== CHD1L, Chromodomain helicase DNA binding protein 1 like in Sus scrofa [F1SDB8] ==

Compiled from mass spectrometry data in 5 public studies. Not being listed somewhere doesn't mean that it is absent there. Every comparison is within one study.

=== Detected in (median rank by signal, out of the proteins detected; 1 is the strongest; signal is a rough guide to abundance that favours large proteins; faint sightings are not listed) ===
pituitary gland [no. 2500 of 6400 (1 study)]
granulosa cells [no. 2500 of 4300 (1 study)]
lung [no. 3000 of 4600 (1 study)]
right ventricle [no. 3400 of 5000 (1 study)]
pancreatic ductal organoids [no. 4400 of 8300 (1 study)]